**Negative-mode targeted metabolites in human serum before aspirin intake**

Venous blood from healthy adult volunteers was left to clot for 15 to 30 minutes and then centrifuged to give serum. During clotting, platelets are activated and can take up, make and release metabolites. These baseline samples were taken before a week of daily acetylsalicylic acid (aspirin).

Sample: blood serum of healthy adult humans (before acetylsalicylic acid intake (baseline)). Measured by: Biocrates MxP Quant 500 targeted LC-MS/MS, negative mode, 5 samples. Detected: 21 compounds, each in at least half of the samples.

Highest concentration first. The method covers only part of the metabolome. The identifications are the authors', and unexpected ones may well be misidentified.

rank	compound
1	Lactic acid
2	FA 18:1
3	Cystine
4	FA 18:2
5	p-Cresol sulfate
6	DHEA sulfate
7	Arachidonic acid
8	Indoxyl sulfate
9	DHA
10	FA 20:1
11	FA 20:2
12	Aconitic acid
13	Glycochenodeoxycholic acid
14	FA 20:3
15	Glycocholic acid
16	Glycolithocholic acid sulfate
17	Taurochenodeoxycholic acid
18	Glycoursodeoxycholic acid
19	Taurocholic acid
20	Cholic acid
21	Taurodeoxycholic acid

Lactate dominates the panel, followed by free oleic acid, cystine, linoleic acid and p-cresol sulfate. Bile acids are present only at trace levels. Aconitic acid ranks lower here than in the EDTA plasma baseline.